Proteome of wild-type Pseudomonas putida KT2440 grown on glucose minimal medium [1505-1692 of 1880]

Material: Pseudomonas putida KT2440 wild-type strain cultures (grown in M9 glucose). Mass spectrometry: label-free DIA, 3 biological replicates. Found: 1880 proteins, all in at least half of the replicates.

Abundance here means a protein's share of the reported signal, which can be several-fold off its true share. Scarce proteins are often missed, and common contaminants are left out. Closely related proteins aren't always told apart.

{"rank": 1505, "gene": "PP_4204", "accession": "Q88F94", "description": "Transcriptional regulator, Cro/CI family", "abundance (ppm)": 35, "detected in": "3/3"}
{"rank": 1506, "gene": "pdxA", "accession": "Q88QT5", "description": "4-hydroxythreonine-4-phosphate dehydrogenase", "abundance (ppm)": 35, "detected in": "3/3"}
{"rank": 1507, "gene": "PP_0103", "accession": "Q88RM6", "description": "Cytochrome c oxidase subunit 2", "abundance (ppm)": 35, "detected in": "3/3"}
{"rank": 1508, "gene": "colR", "accession": "Q88PE9", "description": "DNA-binding response regulator ColR", "abundance (ppm)": 34, "detected in": "3/3"}
{"rank": 1509, "gene": "PP_3139", "accession": "Q88I62", "description": "Glycosyl transferase, group 1 family protein", "abundance (ppm)": 34, "detected in": "3/3"}
{"rank": 1510, "gene": "PP_2307", "accession": "Q88KI3", "description": "CHAD domain-containing protein", "abundance (ppm)": 34, "detected in": "3/3"}
{"rank": 1511, "gene": "PP_2102", "accession": "Q88L33", "description": "Deoxyguanosinetriphosphate triphosphohydrolase, putative", "abundance (ppm)": 34, "detected in": "3/3"}
{"rank": 1512, "gene": "PP_4521", "accession": "Q88EE4", "description": "Aerotaxis receptor, putative", "abundance (ppm)": 34, "detected in": "3/3"}
{"rank": 1513, "gene": "dsbE", "accession": "Q88EY1", "description": "Thiol:disulfide interchange protein DsbE", "abundance (ppm)": 34, "detected in": "3/3"}
{"rank": 1514, "gene": "phrB", "accession": "Q88PV9", "description": "Deoxyribodipyrimidine photolyase", "abundance (ppm)": 34, "detected in": "3/3"}
{"rank": 1515, "gene": "PP_2019", "accession": "Q88LB6", "description": "Membrane protein, putative", "abundance (ppm)": 34, "detected in": "3/3"}
{"rank": 1516, "gene": "mexT", "accession": "Q88J23", "description": "Transcriptional regulator MexT", "abundance (ppm)": 34, "detected in": "3/3"}
{"rank": 1517, "gene": "PP_3361", "accession": "Q88HJ5", "description": "Aminotransferase, class III", "abundance (ppm)": 34, "detected in": "3/3"}
{"rank": 1518, "gene": "erpA", "accession": "Q88QQ5", "description": "Iron-sulfur cluster insertion protein ErpA", "abundance (ppm)": 34, "detected in": "3/3"}
{"rank": 1519, "gene": "PP_1122", "accession": "Q88NT2", "description": "OmpA family protein", "abundance (ppm)": 34, "detected in": "3/3"}
{"rank": 1520, "gene": "gatC", "accession": "Q88PB8", "description": "Aspartyl/glutamyl-tRNA(Asn/Gln) amidotransferase subunit C", "abundance (ppm)": 34, "detected in": "3/3"}
{"rank": 1521, "gene": "PP_4579", "accession": "Q88E87", "description": "Transcriptional regulator, LysR family", "abundance (ppm)": 33, "detected in": "3/3"}
{"rank": 1522, "gene": "PP_3931", "accession": "Q88FZ5", "description": "Transporter, sodium/sulfate symporter family", "abundance (ppm)": 33, "detected in": "3/3"}
{"rank": 1523, "gene": "ftsX", "accession": "Q88CS1", "description": "Cell division protein FtsX", "abundance (ppm)": 33, "detected in": "3/3"}
{"rank": 1524, "gene": "PP_0408", "accession": "Q88QT0", "description": "Hydrolase or acyltransferase", "abundance (ppm)": 33, "detected in": "3/3"}
{"rank": 1525, "gene": "rsmJ", "accession": "Q88MQ7", "description": "Ribosomal RNA small subunit methyltransferase J", "abundance (ppm)": 33, "detected in": "3/3"}
{"rank": 1526, "gene": "fruK", "accession": "Q88PQ4", "description": "Phosphofructokinase", "abundance (ppm)": 33, "detected in": "3/3"}
{"rank": 1527, "gene": "PP_4971", "accession": "Q88D56", "description": "Membrane-bound lytic murein transglycosylase A", "abundance (ppm)": 33, "detected in": "3/3"}
{"rank": 1528, "gene": "PP_3289", "accession": "Q88HR4", "description": "Acetyltransferase, GNAT family", "abundance (ppm)": 33, "detected in": "3/3"}
{"rank": 1529, "gene": "PP_3506", "accession": "Q88H59", "description": "Magnesium chelatase, subunit ChII", "abundance (ppm)": 33, "detected in": "3/3"}
{"rank": 1530, "gene": "PP_5120", "accession": "Q88CR0", "description": "Aldehyde dehydrogenase", "abundance (ppm)": 32, "detected in": "3/3"}
{"rank": 1531, "gene": "pprA", "accession": "Q88RE6", "description": "Alginate biosynthesis protein PprA", "abundance (ppm)": 32, "detected in": "2/3"}
{"rank": 1532, "gene": "PP_1695", "accession": "Q88M79", "description": "Sodium-solute symporter/sensory box histidine kinase/response regulator, putative", "abundance (ppm)": 32, "detected in": "3/3"}
{"rank": 1533, "gene": "PP_1020", "accession": "Q88P33", "description": "Putative glucose-6-phosphate 1-epimerase", "abundance (ppm)": 32, "detected in": "3/3"}
{"rank": 1534, "gene": "PP_3802", "accession": "Q88GC2", "description": "Cation ABC transporter, ATP-binding protein, putative", "abundance (ppm)": 32, "detected in": "3/3"}
{"rank": 1535, "gene": "PP_3764", "accession": "Q88GG0", "description": "Porin, putative", "abundance (ppm)": 32, "detected in": "2/3"}
{"rank": 1536, "gene": "pxpA2", "accession": "Q88E89", "description": "5-oxoprolinase subunit A 2", "abundance (ppm)": 32, "detected in": "3/3"}
{"rank": 1537, "gene": "PP_0971", "accession": "Q88P82", "description": "SnoaL-like domain-containing protein", "abundance (ppm)": 32, "detected in": "3/3"}
{"rank": 1538, "gene": "PP_3290", "accession": "Q88HR3", "description": "Universal stress protein family", "abundance (ppm)": 32, "detected in": "3/3"}
{"rank": 1539, "gene": "PP_2460", "accession": "Q88K32", "description": "Inosine-uridine preferring nucleoside hydrolase", "abundance (ppm)": 32, "detected in": "3/3"}
{"rank": 1540, "gene": "ftsI", "accession": "Q88N82", "description": "Penicillin-binding protein 3", "abundance (ppm)": 32, "detected in": "3/3"}
{"rank": 1541, "gene": "PP_2016", "accession": "Q88LB9", "description": "DUF2797 domain-containing protein", "abundance (ppm)": 31, "detected in": "2/3"}
{"rank": 1542, "gene": "PP_5305", "accession": "Q88C78", "description": "Epimerase/dehydratase-related protein", "abundance (ppm)": 31, "detected in": "3/3"}
{"rank": 1543, "gene": "PP_5207", "accession": "Q88CH4", "description": "ABC transporter, ATP-binding protein/permease protein, putative", "abundance (ppm)": 31, "detected in": "3/3"}
{"rank": 1544, "gene": "PP_4799", "accession": "Q88DM6", "description": "Muramoyltetrapeptide carboxypeptidase, putative", "abundance (ppm)": 31, "detected in": "3/3"}
{"rank": 1545, "gene": "PP_0886", "accession": "Q88PG4", "description": "DUF541 domain-containing protein", "abundance (ppm)": 31, "detected in": "3/3"}
{"rank": 1546, "gene": "pvdQ", "accession": "Q88IU8", "description": "Acyl-homoserine lactone acylase PvdQ", "abundance (ppm)": 31, "detected in": "3/3"}
{"rank": 1547, "gene": "PP_0777", "accession": "Q88PS1", "description": "Glutathione peroxidase", "abundance (ppm)": 31, "detected in": "3/3"}
{"rank": 1548, "gene": "ihfB", "accession": "P0A128", "description": "Integration host factor subunit beta", "abundance (ppm)": 31, "detected in": "2/3"}
{"rank": 1549, "gene": "PP_1631", "accession": "Q88ME2", "description": "AMP nucleosidase", "abundance (ppm)": 31, "detected in": "2/3"}
{"rank": 1550, "gene": "glgA", "accession": "Q88FN9", "description": "Glycogen synthase", "abundance (ppm)": 31, "detected in": "3/3"}
{"rank": 1551, "gene": "glpE", "accession": "Q88QT9", "description": "Thiosulfate sulfurtransferase GlpE", "abundance (ppm)": 31, "detected in": "3/3"}
{"rank": 1552, "gene": "PP_3822", "accession": "Q88GA3", "description": "Cytochrome c family protein", "abundance (ppm)": 31, "detected in": "3/3"}
{"rank": 1553, "gene": "PP_4586", "accession": "Q88E80", "description": "M61 glycyl aminopeptidase", "abundance (ppm)": 31, "detected in": "3/3"}
{"rank": 1554, "gene": "PP_0908", "accession": "Q88PE2", "description": "DUF1513 domain-containing protein", "abundance (ppm)": 30, "detected in": "3/3"}
{"rank": 1555, "gene": "ydiU", "accession": "Q88CW2", "description": "Protein nucleotidyltransferase YdiU", "abundance (ppm)": 30, "detected in": "3/3"}
{"rank": 1556, "gene": "PP_4503", "accession": "Q88EG2", "description": "DNA-binding response regulator", "abundance (ppm)": 30, "detected in": "3/3"}
{"rank": 1557, "gene": "PP_0285", "accession": "Q88R49", "description": "Probable Fe(2+)-trafficking protein", "abundance (ppm)": 30, "detected in": "3/3"}
{"rank": 1558, "gene": "cobJ", "accession": "Q88DJ9", "description": "Precorrin-3B C17-methyltransferase", "abundance (ppm)": 30, "detected in": "3/3"}
{"rank": 1559, "gene": "PP_5345", "accession": "Q88C38", "description": "Acetyltransferase, GNAT family", "abundance (ppm)": 30, "detected in": "3/3"}
{"rank": 1560, "gene": "lolC", "accession": "Q88KY5", "description": "Lipoprotein releasing system, permease protein", "abundance (ppm)": 30, "detected in": "3/3"}
{"rank": 1561, "gene": "PP_4316", "accession": "Q88EY4", "description": "D-isomer specific 2-hydroxyacid dehydrogenase family protein", "abundance (ppm)": 30, "detected in": "3/3"}
{"rank": 1562, "gene": "queC", "accession": "Q88NI3", "description": "7-cyano-7-deazaguanine synthase", "abundance (ppm)": 30, "detected in": "2/3"}
{"rank": 1563, "gene": "dppA", "accession": "Q88PG8", "description": "Dipeptide ABC transporter, periplasmic dipeptide-binding protein", "abundance (ppm)": 30, "detected in": "3/3"}
{"rank": 1564, "gene": "PP_5012", "accession": "Q88D16", "description": "Ubiquinone biosynthesis accessory factor UbiJ", "abundance (ppm)": 30, "detected in": "3/3"}
{"rank": 1565, "gene": "zwf-3", "accession": "Q88C32", "description": "Glucose-6-phosphate 1-dehydrogenase", "abundance (ppm)": 30, "detected in": "3/3"}
{"rank": 1566, "gene": "PP_4940", "accession": "Q88D87", "description": "Glycosyltransferase", "abundance (ppm)": 29, "detected in": "3/3"}
{"rank": 1567, "gene": "PP_1412", "accession": "Q88N06", "description": "Enoyl-CoA hydratase/isomerase family protein", "abundance (ppm)": 29, "detected in": "3/3"}
{"rank": 1568, "gene": "PP_3377", "accession": "Q88HI0", "description": "2-ketogluconate transporter, putative", "abundance (ppm)": 29, "detected in": "3/3"}
{"rank": 1569, "gene": "PP_1209", "accession": "Q88NJ8", "description": "Cold-shock domain family protein", "abundance (ppm)": 29, "detected in": "3/3"}
{"rank": 1570, "gene": "PP_2892", "accession": "Q88IV7", "description": "Translocation and assembly module subunit TamA", "abundance (ppm)": 29, "detected in": "3/3"}
{"rank": 1571, "gene": "recN", "accession": "Q88DU0", "description": "DNA repair protein RecN", "abundance (ppm)": 29, "detected in": "3/3"}
{"rank": 1572, "gene": "ispD", "accession": "Q88MF7", "description": "2-C-methyl-D-erythritol 4-phosphate cytidylyltransferase", "abundance (ppm)": 29, "detected in": "3/3"}
{"rank": 1573, "gene": "PP_3441", "accession": "Q88HB9", "description": "Uncharacterized protein", "abundance (ppm)": 28, "detected in": "3/3"}
{"rank": 1574, "gene": "xseA", "accession": "Q88P26", "description": "Exodeoxyribonuclease 7 large subunit", "abundance (ppm)": 28, "detected in": "3/3"}
{"rank": 1575, "gene": "PP_4985", "accession": "Q88D43", "description": "Ribosomal RNA small subunit methyltransferase E", "abundance (ppm)": 28, "detected in": "3/3"}
{"rank": 1576, "gene": "wbpY", "accession": "Q88LX6", "description": "Glycosyl transferase WbpY", "abundance (ppm)": 28, "detected in": "3/3"}
{"rank": 1577, "gene": "PP_2387", "accession": "Q88KA3", "description": "SGNH/GDSL hydrolase family protein", "abundance (ppm)": 28, "detected in": "3/3"}
{"rank": 1578, "gene": "ppiA", "accession": "Q88EC5", "description": "Peptidyl-prolyl cis-trans isomerase", "abundance (ppm)": 28, "detected in": "3/3"}
{"rank": 1579, "gene": "phoB", "accession": "Q88C63", "description": "DNA-binding response regulator PhoB", "abundance (ppm)": 28, "detected in": "3/3"}
{"rank": 1580, "gene": "PP_0251", "accession": "Q88R82", "description": "Phosphatidic acid phosphatase type 2/haloperoxidase domain-containing protein", "abundance (ppm)": 28, "detected in": "3/3"}
{"rank": 1581, "gene": "rlmH", "accession": "Q88DL7", "description": "Ribosomal RNA large subunit methyltransferase H", "abundance (ppm)": 28, "detected in": "3/3"}
{"rank": 1582, "gene": "PP_4585", "accession": "Q88E81", "description": "RNA methyltransferase, TrmH family", "abundance (ppm)": 27, "detected in": "3/3"}
{"rank": 1583, "gene": "PP_5263", "accession": "Q88CB8", "description": "GGDEF domain protein", "abundance (ppm)": 27, "detected in": "2/3"}
{"rank": 1584, "gene": "PP_0672", "accession": "Q88Q26", "description": "Sensory box protein", "abundance (ppm)": 27, "detected in": "3/3"}
{"rank": 1585, "gene": "flgL", "accession": "Q88ES3", "description": "Flagellar hook-associated protein FlgL", "abundance (ppm)": 27, "detected in": "3/3"}
{"rank": 1586, "gene": "PP_0536", "accession": "Q88QF8", "description": "Hemerythrin-like domain-containing protein", "abundance (ppm)": 27, "detected in": "3/3"}
{"rank": 1587, "gene": "aroE-1", "accession": "Q88RQ5", "description": "Shikimate dehydrogenase (NADP(+))", "abundance (ppm)": 27, "detected in": "3/3"}
{"rank": 1588, "gene": "czrR-1", "accession": "Q88RV0", "description": "DNA-binding response regulator CzrR", "abundance (ppm)": 27, "detected in": "3/3"}
{"rank": 1589, "gene": "hslR", "accession": "Q88R83", "description": "Heat shock protein 15", "abundance (ppm)": 27, "detected in": "3/3"}
{"rank": 1590, "gene": "PP_4904", "accession": "Q88DC3", "description": "Motility protein, MotB family", "abundance (ppm)": 27, "detected in": "3/3"}
{"rank": 1591, "gene": "trmD", "accession": "Q88MV4", "description": "tRNA (guanine-N(1)-)-methyltransferase", "abundance (ppm)": 27, "detected in": "3/3"}
{"rank": 1592, "gene": "PP_1958", "accession": "Q88LH4", "description": "Uncharacterized protein", "abundance (ppm)": 27, "detected in": "3/3"}
{"rank": 1593, "gene": "PP_4308", "accession": "Q88EZ2", "description": "Transcriptional regulator, AsnC family", "abundance (ppm)": 27, "detected in": "3/3"}
{"rank": 1594, "gene": "creA", "accession": "Q88Q06", "description": "CreA protein", "abundance (ppm)": 27, "detected in": "3/3"}
{"rank": 1595, "gene": "PP_2806", "accession": "Q88J43", "description": "Transcriptional regulator, TetR family", "abundance (ppm)": 26, "detected in": "3/3"}
{"rank": 1596, "gene": "pcm", "accession": "Q88MF0", "description": "Protein-L-isoaspartate O-methyltransferase", "abundance (ppm)": 26, "detected in": "3/3"}
{"rank": 1597, "gene": "ssuE", "accession": "Q88R97", "description": "FMN reductase (NADPH)", "abundance (ppm)": 26, "detected in": "3/3"}
{"rank": 1598, "gene": "PP_4689", "accession": "Q88DX9", "description": "Heme/hemin ABC transporter, periplasmic heme/hemin-binding protein", "abundance (ppm)": 26, "detected in": "3/3"}
{"rank": 1599, "gene": "nuoM", "accession": "Q88FG6", "description": "NADH dehydrogenase I, M subunit", "abundance (ppm)": 26, "detected in": "3/3"}
{"rank": 1600, "gene": "PP_4906", "accession": "Q88DC1", "description": "HDOD domain-containing protein", "abundance (ppm)": 26, "detected in": "3/3"}
{"rank": 1601, "gene": "rep", "accession": "Q88CB7", "description": "ATP-dependent DNA helicase Rep", "abundance (ppm)": 26, "detected in": "3/3"}
{"rank": 1602, "gene": "PP_1497", "accession": "Q88MS2", "description": "Transcriptional regulator, TetR family", "abundance (ppm)": 26, "detected in": "3/3"}
{"rank": 1603, "gene": "wbpZ", "accession": "Q88LX5", "description": "Glycosyl transferase WbpZ", "abundance (ppm)": 26, "detected in": "3/3"}
{"rank": 1604, "gene": "PP_0919", "accession": "Q88PD1", "description": "ATPase", "abundance (ppm)": 26, "detected in": "3/3"}
{"rank": 1605, "gene": "PP_5330", "accession": "Q88C53", "description": "Major facilitator family transporter", "abundance (ppm)": 26, "detected in": "3/3"}
{"rank": 1606, "gene": "plsX", "accession": "Q88LL8", "description": "Phosphate acyltransferase", "abundance (ppm)": 26, "detected in": "2/3"}
{"rank": 1607, "gene": "pth", "accession": "Q88PX8", "description": "Peptidyl-tRNA hydrolase", "abundance (ppm)": 26, "detected in": "3/3"}
{"rank": 1608, "gene": "PP_0576", "accession": "Q88QB8", "description": "Lipoprotein, putative", "abundance (ppm)": 25, "detected in": "3/3"}
{"rank": 1609, "gene": "PP_1349", "accession": "Q88N66", "description": "Corrinoid adenosyltransferase", "abundance (ppm)": 25, "detected in": "3/3"}
{"rank": 1610, "gene": "pabB", "accession": "Q88KG1", "description": "Para-aminobenzoate synthase, component I", "abundance (ppm)": 25, "detected in": "3/3"}
{"rank": 1611, "gene": "PP_4214", "accession": "Q88F84", "description": "Aminotransferase, class V", "abundance (ppm)": 25, "detected in": "3/3"}
{"rank": 1612, "gene": "bkdB", "accession": "Q88EQ0", "description": "2-oxoisovalerate dehydrogenase, lipoamide acyltransferase component", "abundance (ppm)": 25, "detected in": "3/3"}
{"rank": 1613, "gene": "phaC", "accession": "Q88D23", "description": "Poly(3-hydroxyalkanoate) polymerase 2", "abundance (ppm)": 25, "detected in": "3/3"}
{"rank": 1614, "gene": "PP_3924", "accession": "Q88G02", "description": "SCP2 domain-containing protein", "abundance (ppm)": 25, "detected in": "3/3"}
{"rank": 1615, "gene": "PP_1999", "accession": "Q88LD6", "description": "Bacteriocin production protein", "abundance (ppm)": 25, "detected in": "3/3"}
{"rank": 1616, "gene": "PP_4200", "accession": "Q88F98", "description": "Solute-binding protein family 3/N-terminal domain-containing protein", "abundance (ppm)": 24, "detected in": "3/3"}
{"rank": 1617, "gene": "PP_2436", "accession": "Q88K55", "description": "Transcriptional regulator, LysR family", "abundance (ppm)": 24, "detected in": "3/3"}
{"rank": 1618, "gene": "aroE-2", "accession": "Q88IJ7", "description": "Shikimate dehydrogenase (NADP(+))", "abundance (ppm)": 24, "detected in": "3/3"}
{"rank": 1619, "gene": "PP_5147", "accession": "Q88CN3", "description": "Hydrolase, haloacid dehalogenase-like family", "abundance (ppm)": 24, "detected in": "3/3"}
{"rank": 1620, "gene": "PP_4065", "accession": "Q88FM4", "description": "3-methylcrotonyl-CoA carboxylase, beta subunit, putative", "abundance (ppm)": 24, "detected in": "2/3"}
{"rank": 1621, "gene": "PP_5391", "accession": "Q88BZ2", "description": "Uncharacterized protein", "abundance (ppm)": 24, "detected in": "3/3"}
{"rank": 1622, "gene": "PP_1398", "accession": "Q88N18", "description": "Flavin reductase like domain-containing protein", "abundance (ppm)": 24, "detected in": "3/3"}
{"rank": 1623, "gene": "mutM", "accession": "Q88CQ5", "description": "Formamidopyrimidine-DNA glycosylase", "abundance (ppm)": 24, "detected in": "3/3"}
{"rank": 1624, "gene": "PP_0086", "accession": "Q88RP3", "description": "Dodecin flavoprotein", "abundance (ppm)": 24, "detected in": "2/3"}
{"rank": 1625, "gene": "PP_1721", "accession": "Q88M53", "description": "Hydrolase, haloacid dehalogenase-like family", "abundance (ppm)": 24, "detected in": "3/3"}
{"rank": 1626, "gene": "PP_2656", "accession": "Q88JJ3", "description": "Phosphate-binding protein PstS", "abundance (ppm)": 23, "detected in": "3/3"}
{"rank": 1627, "gene": "PP_1135", "accession": "Q88NS0", "description": "Uncharacterized protein", "abundance (ppm)": 23, "detected in": "3/3"}
{"rank": 1628, "gene": "PP_1507", "accession": "Q88MR3", "description": "tRNA threonylcarbamoyladenosine biosynthesis protein TsaB", "abundance (ppm)": 23, "detected in": "3/3"}
{"rank": 1629, "gene": "PP_2745", "accession": "Q88JA4", "description": "Universal stress protein family", "abundance (ppm)": 23, "detected in": "2/3"}
{"rank": 1630, "gene": "PP_0749", "accession": "Q88PU9", "description": "Uncharacterized protein", "abundance (ppm)": 23, "detected in": "3/3"}
{"rank": 1631, "gene": "PP_0639", "accession": "Q88Q59", "description": "DUF4276 family protein", "abundance (ppm)": 23, "detected in": "3/3"}
{"rank": 1632, "gene": "PP_2533", "accession": "Q88JW4", "description": "D-isomer specific 2-hydroxyacid dehydrogenase family protein", "abundance (ppm)": 23, "detected in": "3/3"}
{"rank": 1633, "gene": "PP_0694", "accession": "Q88Q04", "description": "Chromosome partitioning protein", "abundance (ppm)": 23, "detected in": "3/3"}
{"rank": 1634, "gene": "PP_4622", "accession": "Q88E46", "description": "Transcriptional regulator, IclR family", "abundance (ppm)": 23, "detected in": "3/3"}
{"rank": 1635, "gene": "PP_0803", "accession": "Q88PP5", "description": "Protein secretion ABC efflux system, membrane fusion protein", "abundance (ppm)": 23, "detected in": "2/3"}
{"rank": 1636, "gene": "PP_2330", "accession": "Q88KG0", "description": "ATP-grasp domain-containing protein", "abundance (ppm)": 23, "detected in": "3/3"}
{"rank": 1637, "gene": "PP_4657", "accession": "Q88E11", "description": "Metallopeptidase, zinc binding", "abundance (ppm)": 23, "detected in": "2/3"}
{"rank": 1638, "gene": "PP_0624", "accession": "Q88Q72", "description": "Laccase domain protein", "abundance (ppm)": 23, "detected in": "3/3"}
{"rank": 1639, "gene": "PP_0085", "accession": "Q88RP4", "description": "DUF883 domain-containing protein", "abundance (ppm)": 22, "detected in": "3/3"}
{"rank": 1640, "gene": "PP_2332", "accession": "Q88KF8", "description": "Retropepsin-like aspartic endopeptidase domain-containing protein", "abundance (ppm)": 22, "detected in": "3/3"}
{"rank": 1641, "gene": "quiC1", "accession": "Q88JU3", "description": "3-dehydroshikimate dehydratase", "abundance (ppm)": 22, "detected in": "3/3"}
{"rank": 1642, "gene": "paaH", "accession": "Q88GG9", "description": "3-hydroxybutyryl-CoA dehydrogenase", "abundance (ppm)": 22, "detected in": "3/3"}
{"rank": 1643, "gene": "PP_1459", "accession": "Q88MV9", "description": "CBS domain protein", "abundance (ppm)": 22, "detected in": "3/3"}
{"rank": 1644, "gene": "PP_4306", "accession": "Q88EZ4", "description": "S-adenosylmethionine-dependent methyltransferase domain-containing protein", "abundance (ppm)": 22, "detected in": "3/3"}
{"rank": 1645, "gene": "mgtE", "accession": "Q88EJ1", "description": "Magnesium transporter MgtE", "abundance (ppm)": 22, "detected in": "3/3"}
{"rank": 1646, "gene": "PP_4362", "accession": "Q88EU1", "description": "HPt domain-containing protein", "abundance (ppm)": 22, "detected in": "3/3"}
{"rank": 1647, "gene": "PP_3798", "accession": "Q88GC6", "description": "Thiamine pyrophosphate-binding protein", "abundance (ppm)": 22, "detected in": "3/3"}
{"rank": 1648, "gene": "PP_0180", "accession": "Q88RF0", "description": "Cytochrome c family protein", "abundance (ppm)": 22, "detected in": "3/3"}
{"rank": 1649, "gene": "PP_0299", "accession": "Q88R35", "description": "Uncharacterized protein", "abundance (ppm)": 21, "detected in": "2/3"}
{"rank": 1650, "gene": "PP_4753", "accession": "Q88DS0", "description": "N-methylproline demethylase, putative", "abundance (ppm)": 21, "detected in": "3/3"}
{"rank": 1651, "gene": "PP_1549", "accession": "Q88MM2", "description": "Transcriptional regulator, Cro/CI family", "abundance (ppm)": 21, "detected in": "3/3"}
{"rank": 1652, "gene": "PP_0263", "accession": "Q88R71", "description": "Sigma-54 dependent response regulator", "abundance (ppm)": 21, "detected in": "3/3"}
{"rank": 1653, "gene": "dsrE", "accession": "Q88FT9", "description": "DsrE protein", "abundance (ppm)": 21, "detected in": "3/3"}
{"rank": 1654, "gene": "copR", "accession": "Q88C00", "description": "Transcriptional activator CopR", "abundance (ppm)": 21, "detected in": "3/3"}
{"rank": 1655, "gene": "htpX", "accession": "Q88LQ8", "description": "Protease HtpX", "abundance (ppm)": 21, "detected in": "2/3"}
{"rank": 1656, "gene": "rppH", "accession": "Q88CN4", "description": "RNA pyrophosphohydrolase", "abundance (ppm)": 21, "detected in": "3/3"}
{"rank": 1657, "gene": "PP_1218", "accession": "Q88NI9", "description": "Acyl-CoA thioesterase", "abundance (ppm)": 21, "detected in": "3/3"}
{"rank": 1658, "gene": "PP_0294", "accession": "Q88R40", "description": "Glycine betaine/L-proline ABC transporter, ATP-binding subunit", "abundance (ppm)": 21, "detected in": "3/3"}
{"rank": 1659, "gene": "fliL", "accession": "Q88EU4", "description": "Flagellar protein FliL", "abundance (ppm)": 21, "detected in": "3/3"}
{"rank": 1660, "gene": "PP_4542", "accession": "Q88EC4", "description": "ABC transporter, ATP-binding protein/permease protein, putative", "abundance (ppm)": 21, "detected in": "3/3"}
{"rank": 1661, "gene": "recB", "accession": "Q88DZ5", "description": "RecBCD enzyme subunit RecB", "abundance (ppm)": 20, "detected in": "3/3"}
{"rank": 1662, "gene": "flgE", "accession": "Q88ER5", "description": "Flagellar hook protein FlgE", "abundance (ppm)": 20, "detected in": "3/3"}
{"rank": 1663, "gene": "PP_4399", "accession": "Q88EQ4", "description": "Glutamine synthetase, putative", "abundance (ppm)": 20, "detected in": "2/3"}
{"rank": 1664, "gene": "PP_4593", "accession": "Q88E73", "description": "DUF465 domain-containing protein", "abundance (ppm)": 20, "detected in": "2/3"}
{"rank": 1665, "gene": "pncB", "accession": "Q88DF7", "description": "Nicotinate phosphoribosyltransferase", "abundance (ppm)": 20, "detected in": "3/3"}
{"rank": 1666, "gene": "PP_1453", "accession": "Q88MW5", "description": "MutT/nudix family protein", "abundance (ppm)": 20, "detected in": "2/3"}
{"rank": 1667, "gene": "PP_4817", "accession": "Q88DK8", "description": "MaoC domain protein", "abundance (ppm)": 20, "detected in": "3/3"}
{"rank": 1668, "gene": "PP_5126", "accession": "Q88CQ4", "description": "HDOD domain-containing protein", "abundance (ppm)": 20, "detected in": "3/3"}
{"rank": 1669, "gene": "PP_1759", "accession": "Q88M16", "description": "DSBA-like thioredoxin domain-containing protein", "abundance (ppm)": 20, "detected in": "3/3"}
{"rank": 1670, "gene": "PP_0120", "accession": "Q88RK9", "description": "Zinc ABC transporter, periplasmic zinc-binding protein ZnuA, putative", "abundance (ppm)": 19, "detected in": "3/3"}
{"rank": 1671, "gene": "PP_4905", "accession": "Q88DC2", "description": "Motility protein, MotA family", "abundance (ppm)": 19, "detected in": "2/3"}
{"rank": 1672, "gene": "PP_1069", "accession": "Q88NY4", "description": "Amino acid ABC transporter, permease protein", "abundance (ppm)": 19, "detected in": "3/3"}
{"rank": 1673, "gene": "oprG", "accession": "Q88QI8", "description": "Outer membrane protein OprG", "abundance (ppm)": 19, "detected in": "3/3"}
{"rank": 1674, "gene": "folK-2", "accession": "Q88DX0", "description": "2-amino-4-hydroxy-6-hydroxymethyldihydropteridine pyrophosphokinase", "abundance (ppm)": 19, "detected in": "3/3"}
{"rank": 1675, "gene": "phaN", "accession": "Q88HR7", "description": "Phenylacetic acid degradation transcriptional repressor", "abundance (ppm)": 19, "detected in": "3/3"}
{"rank": 1676, "gene": "PP_1087", "accession": "Q88NW6", "description": "Outer membrane protein, OmpA family", "abundance (ppm)": 19, "detected in": "3/3"}
{"rank": 1677, "gene": "moeA", "accession": "Q88L14", "description": "Molybdopterin biosynthesis MoeA protein", "abundance (ppm)": 19, "detected in": "3/3"}
{"rank": 1678, "gene": "PP_1142", "accession": "Q88NR3", "description": "DUF2288 domain-containing protein", "abundance (ppm)": 19, "detected in": "3/3"}
{"rank": 1679, "gene": "fadH", "accession": "Q88LC7", "description": "2,4-dienoyl-CoA reductase FadH", "abundance (ppm)": 19, "detected in": "2/3"}
{"rank": 1680, "gene": "PP_2700", "accession": "Q88JE9", "description": "AhpC/TSA family protein", "abundance (ppm)": 19, "detected in": "3/3"}
{"rank": 1681, "gene": "nrdR", "accession": "Q88QI0", "description": "Transcriptional repressor NrdR", "abundance (ppm)": 19, "detected in": "3/3"}
{"rank": 1682, "gene": "PP_0296", "accession": "Q88R38", "description": "Glycine betaine/L-proline ABC transporter, periplasmic binding protein", "abundance (ppm)": 19, "detected in": "3/3"}
{"rank": 1683, "gene": "PP_3801", "accession": "Q88GC3", "description": "Cation ABC transporter, periplasmic cation-binding protein, putative", "abundance (ppm)": 19, "detected in": "3/3"}
{"rank": 1684, "gene": "PP_3509", "accession": "Q88H56", "description": "Glyoxalase family protein", "abundance (ppm)": 19, "detected in": "3/3"}
{"rank": 1685, "gene": "PP_3192", "accession": "Q88I10", "description": "YheO domain-containing protein", "abundance (ppm)": 19, "detected in": "2/3"}
{"rank": 1686, "gene": "hutU", "accession": "Q88CZ6", "description": "Urocanate hydratase", "abundance (ppm)": 19, "detected in": "3/3"}
{"rank": 1687, "gene": "PP_3599", "accession": "Q88GW8", "description": "5-dehydro-4-deoxyglucarate dehydratase", "abundance (ppm)": 19, "detected in": "3/3"}
{"rank": 1688, "gene": "PP_1125", "accession": "Q88NS9", "description": "Helicase, putative", "abundance (ppm)": 19, "detected in": "3/3"}
{"rank": 1689, "gene": "PP_0430", "accession": "Q88QQ8", "description": "Uncharacterized protein", "abundance (ppm)": 18, "detected in": "3/3"}
{"rank": 1690, "gene": "PP_0805", "accession": "Q88PP3", "description": "Outer membrane efflux protein", "abundance (ppm)": 18, "detected in": "3/3"}
{"rank": 1691, "gene": "PP_0884", "accession": "Q88PG6", "description": "Dipeptide ABC transporter, periplasmic peptide-binding protein", "abundance (ppm)": 18, "detected in": "2/3"}
{"rank": 1692, "gene": "PP_5174", "accession": "Q88CK6", "description": "Efflux membrane fusion protein, RND family", "abundance (ppm)": 18, "detected in": "3/3"}